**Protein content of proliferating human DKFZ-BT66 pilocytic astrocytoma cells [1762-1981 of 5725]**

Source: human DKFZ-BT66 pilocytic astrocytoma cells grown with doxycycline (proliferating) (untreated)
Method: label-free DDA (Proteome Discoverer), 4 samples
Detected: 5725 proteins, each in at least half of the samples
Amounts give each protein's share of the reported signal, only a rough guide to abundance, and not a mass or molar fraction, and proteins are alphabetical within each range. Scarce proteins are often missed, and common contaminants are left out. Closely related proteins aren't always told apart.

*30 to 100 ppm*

| gene name | protein |
| --- | --- |
| AAAS | Aladin |
| AARS2 | Alanine--tRNA ligase, mitochondrial |
| AASS | Alpha-aminoadipic semialdehyde synthase, mitochondrial |
| ABCD3 | ATP-binding cassette sub-family D member 3 |
| ABHD12 | Lysophosphatidylserine lipase ABHD12 |
| ACP1 | Low molecular weight phosphotyrosine protein phosphatase |
| ADD3 | Gamma-adducin |
| ADSS2 | Adenylosuccinate synthetase isozyme 2 |
| AGPS | Alkyldihydroxyacetonephosphate synthase, peroxisomal |
| AKR1C1 | Aldo-keto reductase family 1 member C1 |
| ANLN | Anillin |
| APC | Adenomatous polyposis coli protein |
| ASCC3 | Activating signal cointegrator 1 complex subunit 3 |
| ATOX1 | Copper transport protein ATOX1 |
| ATP13A1 | Endoplasmic reticulum transmembrane helix translocase |
| ATP6V0A1 | V-type proton ATPase 116 kDa subunit a 1 |
| BAG2 | BAG family molecular chaperone regulator 2 |
| BCL9L | B-cell CLL/lymphoma 9-like protein |
| BIN1 | Myc box-dependent-interacting protein 1 |
| C1R | Complement C1r subcomponent |
| CASP1 | Caspase-1 |
| CD276 | CD276 antigen |
| CD63 | CD63 antigen |
| CDK5RAP3 | CDK5 regulatory subunit-associated protein 3 |
| CDKN1A | Cyclin-dependent kinase inhibitor 1 |
| CENPV | Centromere protein V |
| CHAMP1 | Chromosome alignment-maintaining phosphoprotein 1 |
| CHERP | Calcium homeostasis endoplasmic reticulum protein |
| CHID1 | Chitinase domain-containing protein 1 |
| CIT | Citron Rho-interacting kinase |
| CLPB | Mitochondrial disaggregase |
| CLPTM1 | Putative lipid scramblase CLPTM1 |
| CNTNAP1 | Contactin-associated protein 1 |
| COL5A2 | Collagen alpha-2(V) chain |
| CPT1A | Carnitine O-palmitoyltransferase 1, liver isoform |
| CRKL | Crk-like protein |
| CSK | Tyrosine-protein kinase CSK |
| CSTF1 | Cleavage stimulation factor subunit 1 |
| CSTF2 | Cleavage stimulation factor subunit 2 |
| CSTF3 | Cleavage stimulation factor subunit 3 |
| CTBP2 | C-terminal-binding protein 2 |
| CTSL | Procathepsin L |
| CYRIB | CYFIP-related Rac1 interactor B |
| DBT | Lipoamide acyltransferase component of branched-chain alpha-keto acid dehydrogenase complex, mitochondrial |
| DCTN4 | Dynactin subunit 4 |
| DCXR | L-xylulose reductase |
| DDX23 | Probable ATP-dependent RNA helicase DDX23 |
| DDX41 | Probable ATP-dependent RNA helicase DDX41 |
| DDX56 | Probable ATP-dependent RNA helicase DDX56 |
| DFFA | DNA fragmentation factor subunit alpha |
| DKC1 | H/ACA ribonucleoprotein complex subunit DKC1 |
| DNAJC5 | DnaJ homolog subfamily C member 5 |
| DNASE2 | Deoxyribonuclease-2-alpha |
| DPP3 | Dipeptidyl peptidase 3 |
| DUT | Deoxyuridine 5'-triphosphate nucleotidohydrolase, mitochondrial |
| DYNLRB1 | Dynein light chain roadblock-type 1 |
| EBP | 3-beta-hydroxysteroid-Delta(8),Delta(7)-isomerase |
| EFEMP2 | EGF-containing fibulin-like extracellular matrix protein 2 |
| EFL1 | Elongation factor-like GTPase 1 |
| EIF1AX | Eukaryotic translation initiation factor 1A, X-chromosomal |
| EIF4G3 | Eukaryotic translation initiation factor 4 gamma 3 |
| EMC2 | ER membrane protein complex subunit 2 |
| EMC7 | Endoplasmic reticulum membrane protein complex subunit 7 |
| ENSEMBL:ENSBTAP00000016046 | (Bos taurus) similar to fibulin-1 C isoform 1 |
| ENSEMBL:ENSBTAP00000018229 | (Bos taurus) 54 kDa protein |
| EPS15 | Epidermal growth factor receptor substrate 15 |
| ERLEC1 | Endoplasmic reticulum lectin 1 |
| EXOSC6 | Exosome complex component MTR3 |
| FABP5 | Fatty acid-binding protein 5 |
| FAM177A1 | Protein FAM177A1 |
| FECH | Ferrochelatase, mitochondrial |
| FIS1 | Mitochondrial fission 1 protein |
| FKBP8 | Peptidyl-prolyl cis-trans isomerase FKBP8 |
| GAK | Cyclin-G-associated kinase |
| GALE | UDP-glucose 4-epimerase |
| GDF15 | Growth/differentiation factor 15 |
| GEMIN5 | Gem-associated protein 5 |
| GIGYF2 | GRB10-interacting GYF protein 2 |
| GMFB | Glia maturation factor beta |
| GMPPB | Mannose-1-phosphate guanylyltransferase catalytic subunit beta |
| GNPDA1 | Glucosamine-6-phosphate deaminase 1 |
| GOLGA2 | Golgin subfamily A member 2 |
| GOLIM4 | Golgi integral membrane protein 4 |
| GRAMD1A | Protein Aster-A |
| GRSF1 | G-rich sequence factor 1 |
| H1-0 | Histone H1.0 |
| HARS2 | Histidine--tRNA ligase, mitochondrial |
| HCCS | Holocytochrome c-type synthase |
| HEBP2 | Heme-binding protein 2 |
| HSD17B12 | Very-long-chain 3-oxoacyl-CoA reductase |
| IFIT1 | Antiviral innate immune response effector IFIT1 |
| IFIT3 | Interferon-induced protein with tetratricopeptide repeats 3 |
| IGF2BP1 | Insulin-like growth factor 2 mRNA-binding protein 1 |
| ILK | Scaffold protein ILK |
| ISG15 | Ubiquitin-like protein ISG15 |
| ITGA1 | Integrin alpha-1 |
| ITPA | Inosine triphosphate pyrophosphatase |
| LACTB | Serine beta-lactamase-like protein LACTB, mitochondrial |
| LMO7 | LIM domain only protein 7 |
| LNPEP | Leucyl-cystinyl aminopeptidase |
| LPP | Lipoma-preferred partner |
| LSS | Lanosterol synthase |
| LTBP2 | Latent-transforming growth factor beta-binding protein 2 |
| LUZP1 | Leucine zipper protein 1 |
| MAN2A1 | Alpha-mannosidase 2 |
| MAP4K4 | Mitogen-activated protein kinase kinase kinase kinase 4 |
| MECP2 | Methyl-CpG-binding protein 2 |
| MFF | Mitochondrial fission factor |
| MPST | 3-mercaptopyruvate sulfurtransferase |
| MRPL15 | Large ribosomal subunit protein uL15m |
| MRPL44 | Large ribosomal subunit protein mL44 |
| MTX2 | Metaxin-2 |
| NAA10 | N-alpha-acetyltransferase 10 |
| NAA15 | N-alpha-acetyltransferase 15, NatA auxiliary subunit |
| NAGA | Alpha-N-acetylgalactosaminidase |
| NAT10 | RNA cytidine acetyltransferase |
| NCBP2 | Nuclear cap-binding protein subunit 2 |
| NDUFB11 | NADH dehydrogenase [ubiquinone] 1 beta subcomplex subunit 11, mitochondrial |
| NECTIN2 | Nectin-2 |
| NEU1 | Sialidase-1 |
| NIPSNAP3A | Protein NipSnap homolog 3A |
| NQO1 | NAD(P)H dehydrogenase [quinone] 1 |
| NRAS | GTPase NRas |
| NUP35 | Nucleoporin NUP35 |
| NUP50 | Nuclear pore complex protein Nup50 |
| NUP54 | Nucleoporin p54 |
| NUP85 | Nuclear pore complex protein Nup85 |
| OGT | UDP-N-acetylglucosamine--peptide N-acetylglucosaminyltransferase 110 kDa subunit |
| OSBPL8 | Oxysterol-binding protein-related protein 8 |
| OSGEP | tRNA N6-adenosine threonylcarbamoyltransferase |
| PAFAH1B2 | Platelet-activating factor acetylhydrolase IB subunit alpha2 |
| PAPOLA | Poly(A) polymerase alpha |
| PAPSS1 | Bifunctional 3'-phosphoadenosine 5'-phosphosulfate synthase 1 |
| PARP4 | Protein mono-ADP-ribosyltransferase PARP4 |
| PC | Pyruvate carboxylase, mitochondrial |
| PCYT1A | Choline-phosphate cytidylyltransferase A |
| PDE4DIP | Myomegalin |
| PFDN1 | Prefoldin subunit 1 |
| PFDN4 | Prefoldin subunit 4 |
| PFDN5 | Prefoldin subunit 5 |
| PHRF1 | PHD and RING finger domain-containing protein 1 |
| PICALM | Phosphatidylinositol-binding clathrin assembly protein |
| PIN1 | Peptidyl-prolyl cis-trans isomerase NIMA-interacting 1 |
| PITPNB | Phosphatidylinositol transfer protein beta isoform |
| PKN2 | Serine/threonine-protein kinase N2 |
| POTEI | POTE ankyrin domain family member I |
| PPP4C | Serine/threonine-protein phosphatase 4 catalytic subunit |
| PREP | Prolyl endopeptidase |
| PRKAR2B | cAMP-dependent protein kinase type II-beta regulatory subunit |
| PSMB6 | Proteasome subunit beta type-6 |
| PSMD8 | 26S proteasome non-ATPase regulatory subunit 8 |
| PTPN23 | Tyrosine-protein phosphatase non-receptor type 23 |
| PURA | Transcriptional activator protein Pur-alpha |
| QSOX2 | Sulfhydryl oxidase 2 |
| RAB23 | Ras-related protein Rab-23 |
| RAB27B | Ras-related protein Rab-27B |
| RABL6 | Rab-like protein 6 |
| RAPH1 | Ras-associated and pleckstrin homology domains-containing protein 1 |
| RBP1 | Retinol-binding protein 1 |
| RCN3 | Reticulocalbin-3 |
| RER1 | Protein RER1 |
| REXO1 | RNA exonuclease 1 homolog |
| RIF1 | Telomere-associated protein RIF1 |
| RPL34 | Large ribosomal subunit protein eL34 |
| RPL35A | Large ribosomal subunit protein eL33 |
| RRAGB | Ras-related GTP-binding protein B |
| RRAS | Ras-related protein R-Ras |
| RSU1 | Ras suppressor protein 1 |
| RTF1 | RNA polymerase-associated protein RTF1 homolog |
| SEC11A | Signal peptidase complex catalytic subunit SEC11A |
| SEC16A | Protein transport protein Sec16A |
| SEC62 | Translocation protein SEC62 |
| SELENOH | Selenoprotein H |
| SEPTIN8 | Septin-8 |
| SERPINE2 | Glia-derived nexin |
| SH3BP1 | SH3 domain-binding protein 1 |
| SKIC8 | Superkiller complex protein 8 |
| SLC1A5 | Neutral amino acid transporter B(0) |
| SLC25A22 | Mitochondrial glutamate carrier 1 |
| SNX1 | Sorting nexin-1 |
| SNX27 | Sorting nexin-27 |
| SPATS2L | SPATS2-like protein |
| SPRYD4 | SPRY domain-containing protein 4 |
| SRSF11 | Serine/arginine-rich splicing factor 11 |
| STAG2 | Cohesin subunit SA-2 |
| STX12 | Syntaxin-12 |
| TAF15 | TATA-binding protein-associated factor 2N |
| TAP1 | Antigen peptide transporter 1 |
| TAP2 | Antigen peptide transporter 2 |
| TBCB | Tubulin-folding cofactor B |
| TBL1XR1 | F-box-like/WD repeat-containing protein TBL1XR1 |
| TGOLN2 | Trans-Golgi network integral membrane protein 2 |
| THOP1 | Thimet oligopeptidase |
| TIMM9 | Mitochondrial import inner membrane translocase subunit Tim9 |
| TLN2 | Talin-2 |
| TM9SF1 | Transmembrane 9 superfamily member 1 |
| TMEM205 | Transmembrane protein 205 |
| TMEM214 | Transmembrane protein 214 |
| TOMM34 | Mitochondrial import receptor subunit TOM34 |
| TOR1A | Torsin-1A |
| TRIOBP | TRIO and F-actin-binding protein |
| TRIP10 | Cdc42-interacting protein 4 |
| TRIP12 | E3 ubiquitin-protein ligase TRIP12 |
| TRMT10C | tRNA methyltransferase 10 homolog C |
| UBE2D3 | Ubiquitin-conjugating enzyme E2 D3 |
| UBE2K | Ubiquitin-conjugating enzyme E2 K |
| UBXN1 | UBX domain-containing protein 1 |
| UGGT2 | UDP-glucose:glycoprotein glucosyltransferase 2 |
| UMPS | Uridine 5'-monophosphate synthase |
| UQCRH | Cytochrome b-c1 complex subunit 6, mitochondrial |
| USP9X | Ubiquitin carboxyl-terminal hydrolase 9X |
| VAMP2 | Vesicle-associated membrane protein 2 |
| VAMP7 | Vesicle-associated membrane protein 7 |
| VASP | Vasodilator-stimulated phosphoprotein |
| VBP1 | Prefoldin subunit 3 |
| WDR18 | WD repeat-containing protein 18 |
| XPO7 | Exportin-7 |
| YLPM1 | YLP motif-containing protein 1 |
| ZC3H14 | Zinc finger CCCH domain-containing protein 14 |
| ZNF638 | Zinc finger protein 638 |